## Proteins bound to Cxcl2 promoter κB DNA versus κB-mutant DNA from nuclear extracts of LPS-stimulated mouse bone marrow-derived macrophages

NF-κB dimers such as RelA:p50 switch on inflammatory genes like the chemokine Cxcl2 by binding clustered κB sites in their promoters. Here, biotinylated double-stranded DNA carrying the Cxcl2 promoter κB sites, or a mutant version whose κB sites were removed, was immobilized on beads. The beads were incubated with nuclear extracts of mouse bone marrow-derived macrophages stimulated with bacterial lipopolysaccharide (LPS), which activates NF-κB. Bound proteins were identified by mass spectrometry, so the comparison points to factors that depend on the κB-containing sequence.

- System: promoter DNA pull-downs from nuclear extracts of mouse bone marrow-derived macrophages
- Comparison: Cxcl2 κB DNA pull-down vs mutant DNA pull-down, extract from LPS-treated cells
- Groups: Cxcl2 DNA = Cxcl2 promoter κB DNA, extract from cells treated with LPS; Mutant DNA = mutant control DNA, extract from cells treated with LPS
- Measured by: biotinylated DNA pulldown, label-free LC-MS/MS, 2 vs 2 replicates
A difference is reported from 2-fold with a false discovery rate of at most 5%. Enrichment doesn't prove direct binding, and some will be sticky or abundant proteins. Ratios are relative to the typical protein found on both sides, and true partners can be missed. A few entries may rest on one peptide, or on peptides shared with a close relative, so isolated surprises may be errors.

Of 301 proteins compared, 7 were enriched.

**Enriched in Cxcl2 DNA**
- Rbpj — 19x, 2/2 agree
- Top1 — 6.1x, 2/2 agree
- Hmga1 — 5.9x, 2/2 agree
- H1-5 — 5.5x, 2/2 agree
- H1-1 — 4.8x, 2/2 agree
- H1-2 — 4.6x, 2/2 agree
- H1-4 — 3.2x, 2/2 agree

RBPJ, the DNA-binding transcription factor of the Notch pathway, is the most strongly enriched protein; its recognition sequence (TGGGAA) resembles half of a κB site, so removing the κB sites could also remove its binding site. The other enriched proteins (linker histone H1 variants, HMGA1 and topoisomerase I) bind DNA with little sequence preference, so their enrichment may partly reflect more DNA or protein captured on the Cxcl2 beads rather than recognition of the κB sites.